## PE P-18:1_14:0

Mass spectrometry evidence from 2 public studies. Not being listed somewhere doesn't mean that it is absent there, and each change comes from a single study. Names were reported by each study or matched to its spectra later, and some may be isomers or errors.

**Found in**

- brain (Mus musculus)  1 study
- skeletal muscle (Mus musculus)  1 study

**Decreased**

- colorectal cancer vs healthy controls — human feces — 3.1× (n=30)